# O-sialoglycoprotein endopeptidase (OSGEP) in Equus caballus

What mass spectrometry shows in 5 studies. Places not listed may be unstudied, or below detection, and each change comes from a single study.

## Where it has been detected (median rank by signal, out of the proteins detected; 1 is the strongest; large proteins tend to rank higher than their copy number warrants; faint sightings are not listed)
* myofibroblasts | #1100 of 3200 (1 study)
* left atrium | #1800 of 3800 (2 studies, 1200 to 2500)
* right atrium | #1900 of 3900 (2 studies, 1500 to 2200)
* endometrium | #1400 of 2000 (1 study)
* left ventricle | #2100 of 3600 (2 studies, 1500 to 2700)
* right ventricle | #2400 of 4600 (1 study)
* superficial digital flexor tendon | #3000 of 4600 (1 study)